== Pseudomonas aeruginosa aspC, Aspartate aminotransferase ==

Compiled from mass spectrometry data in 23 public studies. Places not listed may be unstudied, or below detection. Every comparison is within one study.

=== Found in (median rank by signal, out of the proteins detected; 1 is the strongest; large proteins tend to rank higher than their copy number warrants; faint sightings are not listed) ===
• cultured cells (Pseudomonas aeruginosa with Pseudomonas phage WCHPA-P1); #94 of 3400 (1 study)
• cultured cells (Pseudomonas aeruginosa with Pseudomonas phage phiKZ); #150 of 3000 (2 studies, 120 to 180)
• cultured cells; #160 of 2500 (16 studies, middle half 120 to 250)
• intracellular in epithelial cells (Pseudomonas aeruginosa with Homo sapiens); #210 of 4200 (1 study)
• cultured cells (Pseudomonas aeruginosa with Achromobacter xylosoxidans); #210 of 840 (1 study)
• pellicle biofilm; #530 of 1800 (1 study)

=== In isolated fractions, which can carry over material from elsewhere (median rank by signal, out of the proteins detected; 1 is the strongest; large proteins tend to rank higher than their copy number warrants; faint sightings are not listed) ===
• cultured cells, soluble fraction; #150 of 2200 (1 study)
• cultured cells, culture medium; #72 of 440 (3 studies, 29 to 130)
• cultured cells, culture medium (Pseudomonas aeruginosa with Achromobacter xylosoxidans); #74 of 300 (1 study)
• cultured cells, membranes; #370 of 3600 (1 study)
• cultured cells, extracellular vesicles; #550 of 1800 (1 study)

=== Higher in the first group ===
• Pseudomonas aeruginosa cultured in LB medium to early stationary phase; oxaborole-resistant mutant 5 vs wild type: 1.6x (n=4)
• Pseudomonas aeruginosa cultured in LB medium to early stationary phase; oxaborole-resistant mutant 7 vs wild type: 1.6x (n=4)
• Pseudomonas aeruginosa cultured in LB medium to early stationary phase; oxaborole-resistant mutant 10 vs wild type: 1.8x (n=4)
• Pseudomonas aeruginosa cultured in LB medium to early stationary phase; oxaborole-resistant mutant 11 vs wild type: 1.9x (n=4)
• Pseudomonas aeruginosa UCBPP-PA14 cells in MOPS minimal medium; nutrient-replete growth vs 48 h nitrogen starvation: 2.1x (n=4)

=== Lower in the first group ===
• Pseudomonas aeruginosa clinical isolate LESB58 grown in cation-adjusted Mueller-Hinton broth; carbenicillin (4 h) vs untreated 4 h control: 2.3x (n=4)